# Aducanumab 10 mg/kg versus isotype control: cerebrospinal fluid of APP-SAA knock-in mice

APP-SAA knock-in mice, which carry a humanized, mutated amyloid-β sequence and develop amyloid plaques, were injected weekly from about 4.5 to 8.5 months of age. One group received aducanumab at 10 mg/kg and the other an isotype control antibody. Aducanumab binds aggregated amyloid-β and, in the chimeric form used here with a mouse IgG2 Fc, triggers microglial clearance of plaques. Cerebrospinal fluid was collected one week after the last dose.

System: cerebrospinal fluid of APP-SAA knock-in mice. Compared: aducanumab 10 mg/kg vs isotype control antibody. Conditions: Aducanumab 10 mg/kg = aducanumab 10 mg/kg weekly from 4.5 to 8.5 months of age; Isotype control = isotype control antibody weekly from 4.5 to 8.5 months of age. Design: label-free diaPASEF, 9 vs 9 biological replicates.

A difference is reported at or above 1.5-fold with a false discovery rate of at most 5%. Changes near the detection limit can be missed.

Of 1984 proteins tested, none was higher and 1 lower in “Aducanumab 10 mg/kg” than in “Isotype control”.

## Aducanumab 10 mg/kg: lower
Mapt (Microtubule-associated protein tau): 2-fold, 7/7 agree.

Tau (Mapt) is the protein that passes the significance test, and it is lower with treatment. Tau in cerebrospinal fluid is a standard marker of neuronal and neuritic damage. Its reduction therefore fits less plaque-associated neurite dystrophy after amyloid removal.